## Small molecules detected in conventional ground beef (Bos taurus) by LC-MS/MS

Retail conventional ground beef was extracted in ethanol and analysed by reversed-phase liquid chromatography with positive-mode tandem mass spectrometry. The compounds were named by matching fragment spectra to reference libraries. The wider study compared meats with and without added tetracycline, an antibiotic used in livestock.

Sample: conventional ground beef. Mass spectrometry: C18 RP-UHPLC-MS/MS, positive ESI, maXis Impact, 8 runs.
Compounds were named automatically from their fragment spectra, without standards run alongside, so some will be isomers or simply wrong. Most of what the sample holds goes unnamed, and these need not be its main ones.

| molecule | runs seen in |
| --- | --- |
| Tryptophan | 8/8 |
| Carnosine | 7/8 |
| Tyrosine | 7/8 |
| Histidine | 4/8 |
| Urocanic acid | 3/8 |
| Kynurenic acid | 2/8 |

Carnosine, a histidine-containing dipeptide abundant in skeletal muscle, appears with its building block histidine and with urocanic acid, the first product of histidine breakdown. Tryptophan and its downstream product kynurenic acid are also detected.